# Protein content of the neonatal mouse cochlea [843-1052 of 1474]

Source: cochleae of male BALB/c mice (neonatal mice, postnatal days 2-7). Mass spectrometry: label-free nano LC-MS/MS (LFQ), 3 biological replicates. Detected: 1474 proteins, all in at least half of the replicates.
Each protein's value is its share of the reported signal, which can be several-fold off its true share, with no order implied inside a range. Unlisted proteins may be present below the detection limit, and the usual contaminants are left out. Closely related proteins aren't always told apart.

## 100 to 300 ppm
- Aars1 – Alanine--tRNA ligase, cytoplasmic
- Apoa2 – Apolipoprotein A-II
- Bin1 – Myc box-dependent-interacting protein 1
- Cand1 – Cullin-associated NEDD8-dissociated protein 1
- Capn2 – Calpain-2 catalytic subunit
- Col4a2 – Collagen alpha-2(IV) chain
- Coro1b – Coronin-1B
- Dnaja2 – DnaJ homolog subfamily A member 2
- Dnpep – Aspartyl aminopeptidase
- Dynll2 – Dynein light chain 2, cytoplasmic
- Ech1 – Delta(3,5)-Delta(2,4)-dienoyl-CoA isomerase, mitochondrial
- Eif4a3 – Eukaryotic initiation factor 4A-III
- Eloc – Elongin-C
- Fabp4 – Fatty acid-binding protein, adipocyte
- Farsa – Phenylalanine--tRNA ligase alpha subunit
- Fip1l1 – Pre-mRNA 3'-end-processing factor FIP1
- Fstl1 – Follistatin-related protein 1
- Hdhd2 – Haloacid dehalogenase-like hydrolase domain-containing protein 2
- Lypla1 – Acyl-protein thioesterase 1
- Lztfl1 – Leucine zipper transcription factor-like protein 1
- Metap2 – Methionine aminopeptidase 2
- Nenf – Neudesin
- Ostf1 – Osteoclast-stimulating factor 1
- Pacsin2 – Protein kinase C and casein kinase substrate in neurons protein 2
- Pfdn5 – Prefoldin subunit 5
- Pfkl – ATP-dependent 6-phosphofructokinase, liver type
- Psip1 – PC4 and SFRS1-interacting protein
- Ranbp3 – Ran-binding protein 3
- Rhoa/Rhoc – Transforming protein RhoA
- S100b – Protein S100-B
- Scfd1 – Sec1 family domain-containing protein 1
- Sdhb – Succinate dehydrogenase [ubiquinone] iron-sulfur subunit, mitochondrial
- Snx12 – Sorting nexin-12
- Tgfbi – Transforming growth factor-beta-induced protein ig-h3

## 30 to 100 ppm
- Abhd14b – Putative protein-lysine deacylase ABHD14B
- Acaa1a/Acaa1b – 3-ketoacyl-CoA thiolase A, peroxisomal
- Acadl – Long-chain specific acyl-CoA dehydrogenase, mitochondrial
- Acads – Short-chain specific acyl-CoA dehydrogenase, mitochondrial
- Acly – ATP-citrate synthase
- Actl6a – Actin-like protein 6A
- Adprh – ADP-ribosylhydrolase ARH1
- Adss2 – Adenylosuccinate synthetase isozyme 2
- Aimp1 – Aminoacyl tRNA synthase complex-interacting multifunctional protein 1
- Ak1 – Adenylate kinase isoenzyme 1
- Akap9 – A-kinase anchor protein 9
- Aldh7a1 – Alpha-aminoadipic semialdehyde dehydrogenase
- Anxa7 – Annexin A7
- Ap2a2 – AP-2 complex subunit alpha-2
- App – Amyloid-beta precursor protein
- Aprt – Adenine phosphoribosyltransferase
- Arpc3 – Actin-related protein 2/3 complex subunit 3
- Atp5pb – ATP synthase peripheral stalk subunit b, mitochondrial
- C1qbp – Complement component 1 Q subcomponent-binding protein, mitochondrial
- Cdc42 – Cell division control protein 42 homolog
- Chad – Chondroadherin
- Chadl – Chondroadherin-like protein
- Ckmt1 – Creatine kinase U-type, mitochondrial
- Clec3b – Tetranectin
- Clint1 – Clathrin interactor 1
- Cnn2 – Calponin-2
- Col9a2 – Collagen alpha-2(IX) chain
- Copb1 – Coatomer subunit beta
- Copb2 – Coatomer subunit beta'
- Coro1a – Coronin-1A
- Coro1c – Coronin-1C
- Cox7a2 – Cytochrome c oxidase subunit 7A2, mitochondrial
- Crabp1 – Cellular retinoic acid-binding protein 1
- Crk – Adapter molecule crk
- Crtap – Cartilage-associated protein
- Cspg4 – Chondroitin sulfate proteoglycan 4
- Cstf2 – Cleavage stimulation factor subunit 2
- Ctnnb1 – Catenin beta-1
- Cycs – Cytochrome c, somatic
- Dag1 – Dystroglycan 1
- Ddx19a – ATP-dependent RNA helicase DDX19A
- Dnm2 – Dynamin-2
- Dpp3 – Dipeptidyl peptidase 3
- Dpysl5 – Dihydropyrimidinase-related protein 5
- Dynlt1 – Dynein light chain Tctex-type 1
- Eci1 – Enoyl-CoA delta isomerase 1, mitochondrial
- Eftud2 – 116 kDa U5 small nuclear ribonucleoprotein component
- Eif3j1/Eif3j2 – Eukaryotic translation initiation factor 3 subunit J-A
- Eno3 – Beta-enolase
- Eny2 – Transcription and mRNA export factor ENY2
- Eps15l1 – Epidermal growth factor receptor substrate 15-like 1
- Erlin2 – Erlin-2
- Etf1 – Eukaryotic peptide chain release factor subunit 1
- F2 – Prothrombin
- Fabp3 – Fatty acid-binding protein, heart
- Fam114a1 – Protein Noxp20
- Fbl – rRNA 2'-O-methyltransferase fibrillarin
- Fnta – Protein farnesyltransferase/geranylgeranyltransferase type-1 subunit alpha
- G3bp2 – Ras GTPase-activating protein-binding protein 2
- G6pdx – Glucose-6-phosphate 1-dehydrogenase X
- Gars1 – Glycine--tRNA ligase
- Gfap – Glial fibrillary acidic protein
- Gns – N-acetylglucosamine-6-sulfatase
- Grhpr – Glyoxylate reductase/hydroxypyruvate reductase
- Gstm2 – Glutathione S-transferase Mu 2
- Hcfc1 – Host cell factor 1
- Hexb – Beta-hexosaminidase subunit beta
- Hmgcs1 – Hydroxymethylglutaryl-CoA synthase, cytoplasmic
- Hmgn2 – Non-histone chromosomal protein HMG-17
- Hnrnph2 – Heterogeneous nuclear ribonucleoprotein H2
- Hnrnpul1 – Heterogeneous nuclear ribonucleoprotein U-like protein 1
- Hp1bp3 – Heterochromatin protein 1-binding protein 3
- Hsph1 – Heat shock protein 105 kDa
- Htra1 – Serine protease HTRA1
- Igf2 – Insulin-like growth factor 2
- Igf2bp2 – Insulin-like growth factor 2 mRNA-binding protein 2
- Ilf3 – Interleukin enhancer-binding factor 3
- Immt – MICOS complex subunit Mic60
- Impdh2 – Inosine-5'-monophosphate dehydrogenase 2
- Isoc1 – Isochorismatase domain-containing protein 1
- Isyna1 – Inositol-3-phosphate synthase 1
- Itgb1 – Integrin beta-1
- Jpt2 – Jupiter microtubule associated homolog 2
- Kif5b – Kinesin-1 heavy chain
- Lama4 – Laminin subunit alpha-4
- Lamp1 – Lysosome-associated membrane glycoprotein 1
- Lamtor3 – Ragulator complex protein LAMTOR3
- Lin7c – Protein lin-7 homolog C
- Lrrc59 – Leucine-rich repeat-containing protein 59
- Lsm2 – U6 snRNA-associated Sm-like protein LSm2
- Map2k1 – Dual specificity mitogen-activated protein kinase kinase 1
- Mbp – Myelin basic protein
- Mesd – LRP chaperone MESD
- Mfge8 – Lactadherin
- Mocs3 – Adenylyltransferase and sulfurtransferase MOCS3
- Mpz – Myelin protein P0
- Mrpl12 – Large ribosomal subunit protein bL12m
- Mtx2 – Metaxin-2
- Myef2 – Myelin expression factor 2
- Ndrg1 – Protein NDRG1
- Ndrg2 – Protein NDRG2
- Ndufa10 – NADH dehydrogenase [ubiquinone] 1 alpha subcomplex subunit 10, mitochondrial
- Ndufa5 – NADH dehydrogenase [ubiquinone] 1 alpha subcomplex subunit 5
- Ndufa6 – NADH dehydrogenase [ubiquinone] 1 alpha subcomplex subunit 6
- Ngp – Neutrophilic granule protein
- Npm3 – Nucleoplasmin-3
- Nsf – Vesicle-fusing ATPase
- Nt5c – 5'(3')-deoxyribonucleotidase, cytosolic type
- Nudc – Nuclear migration protein nudC
- Ogdh – 2-oxoglutarate dehydrogenase complex component E1
- Omd – Osteomodulin
- P4ha2 – Prolyl 4-hydroxylase subunit alpha-2
- Pcnp – PEST proteolytic signal-containing nuclear protein
- Pdlim5 – PDZ and LIM domain protein 5
- Pfdn1 – Prefoldin subunit 1
- Pfkm – ATP-dependent 6-phosphofructokinase, muscle type
- Pgp – Glycerol-3-phosphate phosphatase
- Phospho1 – Phosphoethanolamine/phosphocholine phosphatase
- Picalm – Phosphatidylinositol-binding clathrin assembly protein
- Plbd2 – Putative phospholipase B-like 2
- Plod2 – Procollagen-lysine,2-oxoglutarate 5-dioxygenase 2
- Pls3 – Plastin-3
- Ppp1r7 – Protein phosphatase 1 regulatory subunit 7
- Psmb7 – Proteasome subunit beta type-7
- Psmd1 – 26S proteasome non-ATPase regulatory subunit 1
- Psmd13 – 26S proteasome non-ATPase regulatory subunit 13
- Pura – Transcriptional activator protein Pur-alpha
- Purb – Transcriptional regulator protein Pur-beta
- Pycr2/Pycr1 – Pyrroline-5-carboxylate reductase 2
- Rab14 – Ras-related protein Rab-14
- Rac2 – Ras-related C3 botulinum toxin substrate 2
- Raly – RNA-binding protein Raly
- Rap1b/Rap1a – Ras-related protein Rap-1b
- Rida – 2-iminobutanoate/2-iminopropanoate deaminase
- Rpl10/Rpl10l – Large ribosomal subunit protein uL16
- Rpl10a – Large ribosomal subunit protein uL1
- Rpl18a – Large ribosomal subunit protein eL20
- Rpl28 – Large ribosomal subunit protein eL28
- Rpl37a – Large ribosomal subunit protein eL43
- Rpn2 – Dolichyl-diphosphooligosaccharide--protein glycosyltransferase subunit 2
- Rprd1b – Regulation of nuclear pre-mRNA domain-containing protein 1B
- Rps29 – Small ribosomal subunit protein uS14
- Rps5 – Small ribosomal subunit protein uS7
- Sae1 – SUMO-activating enzyme subunit 1
- Selenof – Selenoprotein F
- Sephs1 – Selenide, water dikinase 1
- Septin8 – Septin-8
- Serpinb6 – Serpin B6
- Serpinc1 – Antithrombin-III
- Sh3glb1 – Endophilin-B1
- Shmt2 – Serine hydroxymethyltransferase, mitochondrial
- Smarcc2 – SWI/SNF complex subunit SMARCC2
- Snca – Alpha-synuclein
- Snrpe – Small nuclear ribonucleoprotein E
- Snw1 – SNW domain-containing protein 1
- Snx5 – Sorting nexin-5
- Sord – Sorbitol dehydrogenase
- Srrt – Serrate RNA effector molecule homolog
- Srsf10 – Serine/arginine-rich splicing factor 10
- Srsf2 – Serine/arginine-rich splicing factor 2
- Ssr1 – Translocon-associated protein subunit alpha
- Suclg1 – Succinate--CoA ligase [ADP/GDP-forming] subunit alpha, mitochondrial
- Suclg2 – Succinate--CoA ligase [GDP-forming] subunit beta, mitochondrial
- Tnnt3 – Troponin T, fast skeletal muscle
- Tpd52 – Tumor protein D52
- Tppp3 – Tubulin polymerization-promoting protein family member 3
- Trmt112 – Multifunctional methyltransferase subunit TRM112-like protein
- Tubb6 – Tubulin beta-6 chain
- Uap1l1 – UDP-N-acetylhexosamine pyrophosphorylase-like protein 1
- Uba2 – SUMO-activating enzyme subunit 2
- Uchl3/Uchl4 – Ubiquitin carboxyl-terminal hydrolase isozyme L3
- Uso1 – General vesicular transport factor p115
- Vasp – Vasodilator-stimulated phosphoprotein
- Vat1 – Synaptic vesicle membrane protein VAT-1 homolog
- Vta1 – Vacuolar protein sorting-associated protein VTA1 homolog
- Yars1 – Tyrosine--tRNA ligase, cytoplasmic